== GNAQ Guanine nucleotide-binding protein subunit alpha in Bos taurus ==

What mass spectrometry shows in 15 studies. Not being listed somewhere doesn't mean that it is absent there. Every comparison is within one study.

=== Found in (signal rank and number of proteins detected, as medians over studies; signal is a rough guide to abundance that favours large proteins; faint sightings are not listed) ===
  milk somatic cells	#290 of 1500 (1 study)
  submandibular gland	#540 of 3100 (1 study)
  anterior pituitary	#760 of 3800 (1 study)
  cerebral cortex	#570 of 1200 (1 study)
  granulosa cells	#1200 of 4100 (1 study)
  cumulus cells	#1000 of 2100 (1 study)
  corpus luteum	#1100 of 1700 (1 study)
  myoblasts	#2300 of 4800 (1 study)
  kidney	#2400 of 5200 (1 study)
  testis	#2700 of 4400 (1 study)
  arcuate nucleus	#2900 of 4300 (1 study)

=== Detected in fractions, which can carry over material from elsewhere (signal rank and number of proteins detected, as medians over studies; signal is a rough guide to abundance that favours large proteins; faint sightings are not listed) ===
  uterine fluid, extracellular vesicles	#120 of 2100 (1 study)
  rod outer segments, membranes	#280 of 2900 (1 study)
  seminal plasma, extracellular vesicles	#230 of 1800 (1 study)
  blood serum, filter-retained particles	#290 of 1100 (1 study)

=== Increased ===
  primary bovine myoblast lines derived from skeletal muscle and expanded in culture; conventional differentiation medium vs undifferentiated myoblasts in myoblast medium: 1.9x (n=2)